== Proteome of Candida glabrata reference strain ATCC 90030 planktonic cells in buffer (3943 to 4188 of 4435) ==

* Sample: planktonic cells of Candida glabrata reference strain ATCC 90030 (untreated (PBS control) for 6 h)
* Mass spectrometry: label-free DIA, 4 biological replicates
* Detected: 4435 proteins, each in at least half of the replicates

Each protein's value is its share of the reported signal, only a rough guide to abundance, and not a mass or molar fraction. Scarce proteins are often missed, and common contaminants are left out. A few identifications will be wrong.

Rank	Gene	Name	Share (ppm)	Seen in
3943	CAGL0H04719g	DNA repair protein RAD33	1.4	3/4
3944	CAGL0G09493g	ATP-dependent helicase ULS1	1.4	4/4
3945	CAGL0J01023g	CMP/dCMP-type deaminase domain-containing protein	1.4	4/4
3946	CAGL0J04708g	G-patch domain-containing protein	1.4	4/4
3947	PSF2	DNA replication complex GINS protein PSF2	1.4	3/4
3948	CAGL0H09394g	Uncharacterized protein	1.4	4/4
3949	CAGL0G04697g	CNH domain-containing protein	1.4	4/4
3950	CAGL0D03256g	Partial AB-hydrolase lipase domain-containing protein	1.4	4/4
3951	CAGL0M10373g	RecA family profile 1 domain-containing protein	1.4	4/4
3952	CAGL0F02585g	Inosine/uridine-preferring nucleoside hydrolase domain-containing protein	1.4	4/4
3953	CAGL0F01815g	Pirin	1.4	4/4
3954	CAGL0M04015g	Protein DAL82	1.4	4/4
3955	LCL3	Probable endonuclease LCL3	1.4	4/4
3956	CAGL0G07887g	V-type proton ATPase subunit S1/VOA1 transmembrane domain-containing protein	1.4	4/4
3957	CWC23	Pre-mRNA-splicing factor CWC23	1.4	4/4
3958	CAGL0M04125g	AB hydrolase-1 domain-containing protein	1.4	4/4
3959	CAGL0K12452g	Rab-GAP TBC domain-containing protein	1.4	4/4
3960	CAGL0L00737g	Protein SYG1	1.4	4/4
3961	BMT7	Beta-mannosyltransferase 1	1.3	4/4
3962	CAGL0M10109g	Ubiquitin-binding protein CUE2	1.3	4/4
3963	CAGL0L03916g	C2H2-type domain-containing protein	1.3	4/4
3964	CAGL0L04158g	Factor arrest protein 11	1.3	4/4
3965	NPR3	Nitrogen permease regulator 3	1.3	4/4
3966	CIN8	Kinesin-like protein CIN8	1.3	4/4
3967	CAGL0L12694g	Probable vacuolar protein sorting-associated protein 16 homolog	1.3	4/4
3968	CAGL0H03399g	Choline transport protein	1.3	4/4
3969	CAGL0I05934g	Uncharacterized protein	1.3	3/4
3970	CAGL0L08096g	Alpha-1,2-mannosyltransferase MNN5	1.3	4/4
3971	RIM20	pH-response regulator protein palA/RIM20	1.3	4/4
3972	DLT1	Defect at low temperature protein 1	1.3	4/4
3973	CAGL0I02222g	DNA replication ATP-dependent helicase/nuclease DNA2	1.3	4/4
3974	CAGL0J03630g	Pre-mRNA-splicing factor BUD31	1.3	4/4
3975	CAGL0M11440g	Zn(2)-C6 fungal-type domain-containing protein	1.3	4/4
3976	CAGL0H05379g	Transcription activator GCR1-like domain-containing protein	1.3	4/4
3977	CAGL0J01463g	Cell wall protein CWP1	1.3	4/4
3978	OAF3	Oleate activated transcription factor 3	1.3	4/4
3979	CAGL0B04191g	TLC domain-containing protein	1.3	4/4
3980	CAGL0F05445g	Regulator of V-ATPase in vacuolar membrane protein 2	1.3	4/4
3981	CAGL0K02651g	Transporter	1.3	4/4
3982	CTR86	Ataxin-10 homolog	1.3	4/4
3983	CAGL0F06985g	YAP1-binding protein 2	1.3	4/4
3984	DUR1:2	Urea amidolyase	1.3	4/4
3985	CAGL0J10098g	Tyrosine-protein phosphatase-like protein OCA2	1.3	4/4
3986	HYM1	Protein HYM1	1.2	4/4
3987	CAGL0L02101g	Metal homeostatis protein BSD2	1.2	4/4
3988	CAGL0D05676g	PH domain-containing protein	1.2	4/4
3989	CAGL0K07073g	Vacuolar cation-chloride cotransporter 1	1.2	4/4
3990	CAGL0M09933g	Seipin	1.2	4/4
3991	CAGL0J03278g	MIOREX complex component 1	1.2	4/4
3992	CAGL0J03674g	Diacylglycerol O-acyltransferase	1.2	4/4
3993	CLF1	Pre-mRNA-splicing factor CLF1	1.2	4/4
3994	CAGL0D00660g	Uncharacterized protein	1.2	4/4
3995	CAGL0F04631g	Yippee domain-containing protein	1.2	4/4
3996	SYF2	Pre-mRNA-splicing factor SYF2	1.2	4/4
3997	PEX13	Peroxisomal membrane protein PEX13	1.2	4/4
3998	CAGL0K03003g	C2H2-type domain-containing protein	1.2	4/4
3999	CAGL0J11044g	MIR domain-containing protein	1.2	4/4
4000	ISA1	Iron-sulfur assembly protein 1	1.2	4/4
4001	CAGL0K01199g	DSC E3 ubiquitin ligase complex subunit 2	1.2	3/4
4002	PET20	Protein PET20, mitochondrial	1.2	4/4
4003	CAGL0E04862g	Rad9-like Rad53-binding domain-containing protein	1.2	4/4
4004	CAGL0K01265g	Pre-mRNA-splicing factor 38	1.2	4/4
4005	AQY1	Aquaporin-1	1.2	4/4
4006	CAGL0M13321g	Protein SVP26	1.2	4/4
4007	CAGL0I10428g	Protein CAF130	1.2	4/4
4008	CAGL0I10725g	Peroxisomal membrane protein PEX17	1.2	4/4
4009	CAGL0I08415g	Cleavage/polyadenylation specificity factor A subunit N-terminal domain-containing protein	1.2	4/4
4010	CAGL0K07117g	K Homology domain-containing protein	1.2	4/4
4011	CAGL0M10483g	DUF155 domain-containing protein	1.2	4/4
4012	STR3	Cystathionine beta-lyase	1.1	4/4
4013	CAGL0G07733g	RBR-type E3 ubiquitin transferase	1.1	4/4
4014	SKT5	Protein SKT5	1.1	4/4
4015	CHO2	Phosphatidylethanolamine N-methyltransferase	1.1	4/4
4016	CAGL0K03179g	Membrane protein PTM1	1.1	4/4
4017	VPH2	Vacuolar ATPase assembly integral membrane protein VPH2	1.1	4/4
4018	CAGL0I04136g	Maintenance of telomere capping protein 3, mitochondrial	1.1	4/4
4019	PHM4	DUF202 domain-containing protein	1.1	4/4
4020	CAGL0A04235g	Histone acetyltransferase	1.1	4/4
4021	CAGL0E03003g	DUF1279 domain-containing protein	1.1	4/4
4022	DUR3	Urea active transporter 1	1.1	3/4
4023	CAGL0B04895g	RFX-type winged-helix domain-containing protein	1.1	4/4
4024	CAGL0E01111g	Nuclear mRNA export factor	1.1	4/4
4025	PCI8	COP9 signalosome complex subunit 11	1.1	4/4
4026	HAL5	Serine/threonine-protein kinase HAL5	1.1	4/4
4027	CAGL0C03553g	COX3 mRNA-specific translational activator PET494	1.1	4/4
4028	CAGL0J09658g	Sodium/calcium exchanger membrane region domain-containing protein	1.1	4/4
4029	OYE2	NADH:flavin oxidoreductase/NADH oxidase N-terminal domain-containing protein	1.1	4/4
4030	CAGL0K05269g	NuA3 HAT complex component NTO1	1.1	4/4
4031	CAGL0K08514g	non-specific serine/threonine protein kinase	1.1	4/4
4032	CAGL0J08437g	Phosphatidic acid phosphatase type 2/haloperoxidase domain-containing protein	1.1	3/4
4033	CAGL0F01221g	Mitochondrial import protein 1	1.1	2/4
4034	CAGL0A00781g	Vacuolar protein sorting-associated protein 8 central domain-containing protein	1.1	4/4
4035	CAGL0L01441g	Pre-mRNA-processing factor 39	1.1	4/4
4036	CAGL0M09537g	Thioesterase domain-containing protein	1.1	4/4
4037	NCS6	Cytoplasmic tRNA 2-thiolation protein 1	1	4/4
4038	CAGL0J05456g	N-glycosylation protein EOS1	1	3/4
4039	CAGL0M08888g	Uncharacterized protein	1	4/4
4040	CAGL0E05324g	DNA polymerase gamma	1	2/4
4041	CAGL0C04933g	Uncharacterized protein	1	3/4
4042	CAGL0M11418g	Uncharacterized protein	1	4/4
4043	CAGL0L09691g	Zn(2)-C6 fungal-type domain-containing protein	1	4/4
4044	CAGL0B01969g	AB hydrolase-1 domain-containing protein	1	4/4
4045	CAGL0M08536g	Uncharacterized protein	1	4/4
4046	RIM101	pH-response transcription factor pacC/RIM101	1	4/4
4047	CAGL0J08866g	Autophagy-related protein 38	1	4/4
4048	CAGL0M02321g	Protein ecdysoneless-like protein	1	4/4
4049	CAGL0M12573g	RRM domain-containing protein	1	4/4
4050	DCN1	Defective in cullin neddylation protein 1	1	4/4
4051	CAGL0I06666g	Protein PEA2	1	4/4
4052	EPA1	PA14 domain-containing protein	1	3/4
4053	CAGL0B02761g	Calcineurin-like phosphoesterase domain-containing protein	0.99	4/4
4054	CAGL0C01727g	UDP-N-acetylglucosamine--dolichyl-phosphate N-acetylglucosaminephosphotransferase	0.99	4/4
4055	CAGL0I01650g	Cleavage/polyadenylation specificity factor A subunit N-terminal domain-containing protein	0.98	4/4
4056	CAGL0K03333g	MYND-type domain-containing protein	0.98	4/4
4057	CAGL0H05555g	tRNA-splicing endonuclease subunit Sen54 N-terminal domain-containing protein	0.98	4/4
4058	CAGL0J07150g	Zn(2)-C6 fungal-type domain-containing protein	0.97	4/4
4059	CAGL0M07073g	Peptidyl-tRNA hydrolase	0.97	4/4
4060	CAGL0K11000g	Uncharacterized protein	0.97	4/4
4061	CAGL0L11836g	Protein BCK2	0.97	4/4
4062	CAGL0H06765g	BNI1-related protein 1	0.96	4/4
4063	MET8	precorrin-2 dehydrogenase	0.96	4/4
4064	CAGL0B00638g	Cytidyltransferase-like domain-containing protein	0.95	4/4
4065	CAGL0C00407g	Protein GIS3	0.95	4/4
4066	CAGL0D05764g	Sfi1 spindle body domain-containing protein	0.95	4/4
4067	CAGL0M04213g	Glutamine amidotransferase domain-containing protein	0.94	4/4
4068	SWD1	Uncharacterized protein	0.94	4/4
4069	CAGL0B03377g	Uncharacterized protein	0.94	4/4
4070	CAGL0M05797g	Pseudouridine synthase I TruA alpha/beta domain-containing protein	0.94	4/4
4071	MON1	Vacuolar fusion protein MON1	0.94	4/4
4072	CAGL0A03344g	Protein ASI3	0.94	4/4
4073	CAGL0C01551g	Homeobox domain-containing protein	0.94	3/4
4074	FTR1	Plasma membrane iron permease	0.94	4/4
4075	FTH1	Iron transporter FTH1	0.94	4/4
4076	CAGL0K01507g	G protein-coupled receptor GPR1	0.93	4/4
4077	CAGL0I07029g	Kinesin-like protein	0.93	4/4
4078	CAGL0K04367g	High-affinity methionine permease	0.93	4/4
4079	PEX24	TECPR1-like DysF domain-containing protein	0.93	4/4
4080	JJJ2	J protein JJJ2	0.92	4/4
4081	CAGL0G03861g	Phosphatidate cytidylyltransferase, mitochondrial	0.92	4/4
4082	CAGL0I08063g	PCI domain-containing protein	0.92	4/4
4083	CAGL0I10147g	PA14 domain-containing protein	0.91	4/4
4084	SET1	Histone-lysine N-methyltransferase, H3 lysine-4 specific	0.91	4/4
4085	CAGL0J10626g	Golgi pH regulator	0.91	4/4
4086	CAGL0M11836g	Ribonuclease P/MRP protein subunit POP5	0.9	4/4
4087	BST1	GPI inositol-deacylase	0.9	4/4
4088	CAGL0A00605g	CDC20/Fizzy WD40 domain-containing protein	0.9	4/4
4089	RHO4	GTP-binding protein RHO4	0.9	4/4
4090	CAGL0L13002g	DNA mismatch repair proteins mutS family domain-containing protein	0.89	3/4
4091	CAGL0L00407g	DNA 3'-5' helicase	0.89	4/4
4092	CAGL0F05401g	Zinc transporter	0.88	4/4
4093	CAGL0M06787g	Mannosyltransferase KTR5	0.88	4/4
4094	IRC19	Increased recombination centers protein 19	0.87	4/4
4095	CAGL0I09394g	Succinate dehydrogenase assembly factor 4, mitochondrial	0.87	4/4
4096	CAGL0L05610g	N-acetyltransferase domain-containing protein	0.86	4/4
4097	CAGL0M12683g	LCCL domain-containing protein	0.85	4/4
4098	CAGL0M13981g	PNPLA domain-containing protein	0.84	4/4
4099	SHU2	Suppressor of hydroxyurea sensitivity protein 2	0.84	4/4
4100	CAGL0A03784g	Succinate dehydrogenase [ubiquinone] cytochrome b small subunit	0.83	3/4
4101	CAGL0F01771g	alpha-1,2-Mannosidase	0.83	4/4
4102	CAGL0J10560g	Monopolin complex subunit LRS4	0.83	4/4
4103	CAGL0J00407g	Manganese transporter SMF2	0.83	3/4
4104	CAGL0A02134g	Uncharacterized protein	0.82	4/4
4105	CAGL0G04565g	Uncharacterized protein	0.82	4/4
4106	CAGL0L09207g	STAS domain-containing protein	0.82	4/4
4107	CAGL0K09856g	carnosine N-methyltransferase	0.81	4/4
4108	CAGL0L07040g	Protein LUC7	0.8	4/4
4109	CAGL0A03828g	RGS domain-containing protein	0.8	4/4
4110	CAGL0F08855g	AB hydrolase-1 domain-containing protein	0.8	4/4
4111	DAD4	DASH complex subunit DAD4	0.79	4/4
4112	UBP8	Ubiquitin carboxyl-terminal hydrolase	0.79	4/4
4113	CAGL0L13068g	Choline/ethanolaminephosphotransferase 1	0.78	4/4
4114	CAGL0L07634g	VPS9 domain-containing protein	0.78	4/4
4115	CAGL0I02508g	Copper transport protein	0.78	4/4
4116	CAGL0I00682g	Mitochondrial inner membrane protease subunit	0.78	4/4
4117	CAGL0M02145g	Trimethylguanosine synthase	0.78	4/4
4118	CAGL0B04763g	Protein LDB16	0.78	4/4
4119	CAGL0J06248g	Anaphase-promoting complex subunit 1 beta-sandwich domain-containing protein	0.77	4/4
4120	CAGL0B00792g	HTH La-type RNA-binding domain-containing protein	0.77	4/4
4121	CAGL0K11132g	Uncharacterized protein	0.77	4/4
4122	CAGL0L00583g	C2H2-type domain-containing protein	0.76	4/4
4123	CAGL0G00858g	Mid2 domain-containing protein	0.76	4/4
4124	CAGL0M10417g	Protein RCR2	0.76	2/4
4125	CAGL0L06468g	F-box domain-containing protein	0.75	4/4
4126	MAD1	Spindle assembly checkpoint component MAD1	0.75	4/4
4127	CAGL0L02255g	Protein ECM9	0.75	3/4
4128	CAGL0C02717g	Sporulation-specific protein SPO7	0.74	4/4
4129	CAGL0L03564g	Very-long-chain (3R)-3-hydroxyacyl-CoA dehydratase	0.73	3/4
4130	RRG8	Required for respiratory growth protein 8, mitochondrial	0.73	3/4
4131	CAGL0G03025g	Nop domain-containing protein	0.73	4/4
4132	CAGL0D01518g	NEDD8-activating enzyme E1 catalytic subunit	0.73	4/4
4133	CAGL0H02431g	Uncharacterized protein	0.73	4/4
4134	CAGL0H05269g	Geranylgeranyl pyrophosphate synthase	0.73	4/4
4135	ESA1	Histone acetyltransferase ESA1	0.73	4/4
4136	CAGL0D01628g	Pre-mRNA-splicing factor BRR1	0.72	4/4
4137	CAGL0E04950g	DUF676 domain-containing protein	0.72	4/4
4138	CAGL0J06270g	Uncharacterized protein	0.71	4/4
4139	CAGL0J06732g	Ubiquitin ligase-binding protein BUL2	0.71	4/4
4140	CSN9	COP9 signalosome complex subunit 9	0.7	4/4
4141	CAGL0M03817g	GTP-binding protein YPT11	0.7	4/4
4142	FYV6	Protein FYV6	0.7	4/4
4143	CAGL0L03476g	Potassium channel domain-containing protein	0.69	4/4
4144	ATG2	Autophagy-related protein 2	0.69	4/4
4145	CAGL0G01562g	Phosphatidylinositol N-acetylglucosaminyltransferase subunit H conserved domain-containing protein	0.69	2/4
4146	CAGL0J06358g	Uncharacterized protein	0.69	4/4
4147	PHO84	Major facilitator superfamily (MFS) profile domain-containing protein	0.69	4/4
4148	PEX22	Peroxisome assembly protein 22	0.68	4/4
4149	GPI14	GPI mannosyltransferase 1	0.68	4/4
4150	CAGL0E05940g	ML-like domain-containing protein	0.67	4/4
4151	CAGL0G09273g	DUF3533 domain-containing protein	0.67	4/4
4152	CAGL0K04103g	Phosphatidic acid phosphatase type 2/haloperoxidase domain-containing protein	0.67	4/4
4153	CAGL0M03685g	MIOREX complex component 6	0.66	4/4
4154	CAGL0L10626g	Spindle pole body-associated protein Vik1/Cik1 microtubule binding domain-containing protein	0.66	4/4
4155	CAGL0C01749g	5'-deoxynucleotidase	0.65	4/4
4156	CAGL0L12716g	Elongin-C	0.65	3/4
4157	CAGL0C05555g	Guanine deaminase	0.65	4/4
4158	QDR2	Multidrug transporter QDR2	0.64	4/4
4159	CAGL0G02145g	PX domain-containing protein	0.64	4/4
4160	VPS34	Phosphatidylinositol 3-kinase VPS34	0.63	4/4
4161	CAGL0J01375g	Major facilitator superfamily (MFS) profile domain-containing protein	0.63	4/4
4162	CAGL0D02486g	Uncharacterized protein	0.63	4/4
4163	CAGL0K03883g	NFACT RNA-binding domain-containing protein	0.63	4/4
4164	BMT2	Uncharacterized protein	0.63	4/4
4165	CAGL0I04774g	Mannosyl phosphorylinositol ceramide synthase regulatory protein CSG2	0.63	3/4
4166	CAGL0F02871g	EXS domain-containing protein	0.62	4/4
4167	CAGL0L05720g	Phospholipase C/D domain-containing protein	0.62	4/4
4168	CAGL0F05973g	M-phase inducer phosphatase	0.62	4/4
4169	CAGL0K00627g	Sugar phosphate transporter domain-containing protein	0.62	4/4
4170	ATG22	Autophagy-related protein 22	0.62	4/4
4171	CAGL0H05027g	Central kinetochore subunit CTF3	0.62	3/4
4172	CAGL0B03861g	Uncharacterized protein	0.62	4/4
4173	CAGL0H01793g	LicD/FKTN/FKRP nucleotidyltransferase domain-containing protein	0.61	4/4
4174	CAGL0M02915g	Autophagy-related protein 36	0.61	4/4
4175	CAGL0K02695g	Uncharacterized protein	0.6	4/4
4176	CAGL0J02002g	Mitochondrial nicotinamide adenine dinucleotide transporter 1	0.59	3/4
4177	RRI2	COP9 signalosome complex subunit 10	0.59	4/4
4178	CAGL0G04763g	RGS domain-containing protein	0.59	4/4
4179	SHE2	SWI5-dependent HO expression protein 2	0.59	4/4
4180	CAGL0G07062g	YMC020W-like alpha/beta hydrolase domain-containing protein	0.59	4/4
4181	CTF13	Centromere DNA-binding protein complex CBF3 subunit C	0.59	4/4
4182	CAGL0K03773g	histone acetyltransferase	0.58	4/4
4183	CAGL0G05588g	Telomeric single stranded DNA binding POT1/Cdc13 domain-containing protein	0.58	4/4
4184	CEP3	Zn(2)-C6 fungal-type domain-containing protein	0.57	4/4
4185	CAGL0M11594g	tRNA-splicing endonuclease subunit Sen2	0.57	4/4
4186	CAGL0E05258g	V-SNARE coiled-coil homology domain-containing protein	0.56	3/4
4187	CAGL0M11682g	Potassium channel tetramerisation-type BTB domain-containing protein	0.56	4/4
4188	RAD59	DNA repair protein RAD59	0.56	4/4